## Schizosaccharomyces pombe SPBC1711.16 – Uncharacterized WD repeat-containing protein C17D11.16

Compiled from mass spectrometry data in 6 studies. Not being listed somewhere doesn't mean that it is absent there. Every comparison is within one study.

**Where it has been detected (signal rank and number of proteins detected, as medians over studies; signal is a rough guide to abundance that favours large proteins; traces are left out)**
cultured cells; no. 1100 of 2400 (3 studies, 920 to 1300)

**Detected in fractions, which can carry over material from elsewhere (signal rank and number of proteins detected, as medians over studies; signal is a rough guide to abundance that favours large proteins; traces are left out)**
cultured cells, culture medium; no. 810 of 2800 (1 study)

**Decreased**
fission yeast p41-nmt1:slp1 cells grown in EMM | thiamine (6 h, slp1 repression) vs 0 h | 1.5x (n=4)
Schizosaccharomyces pombe whole-cell lysates | phosphate-free medium for 4 h vs before starvation | 1.5x
Schizosaccharomyces pombe whole-cell lysates | phosphate-free medium for 8 h vs before starvation | 1.8x
Schizosaccharomyces pombe whole-cell lysates | phosphate-free medium for 12 h vs before starvation | 1.9x
Schizosaccharomyces pombe whole-cell lysates | phosphate-free medium for 24 h vs before starvation | 2.1x
culture medium of Schizosaccharomyces pombe cells grown in defined synthetic medium for 12 h | phosphate starvation for 12 h vs phosphate-replete medium | 1.8x (n=3)

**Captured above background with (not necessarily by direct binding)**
Protein A pull-downs from Schizosaccharomyces pombe cells | Bin3-Protein A pull-down vs untagged control pull-down | quantified only in Bin3 bait (n=2)